## Gallus gallus DTW domain containing 1 (DTWD1)

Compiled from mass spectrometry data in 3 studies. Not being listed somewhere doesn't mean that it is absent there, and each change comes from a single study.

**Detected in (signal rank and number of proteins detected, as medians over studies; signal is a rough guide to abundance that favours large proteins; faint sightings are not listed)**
- liver; rank 3300 of 5300 (1 study)
- bursa of Fabricius (Gallus gallus with Reticuloendotheliosis virus); rank 3400 of 5600 (1 study)

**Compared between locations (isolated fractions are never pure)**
- migrasomes (trypsin) vs cell body [Gallus gallus embryo cells]: 1.3× higher (n=2)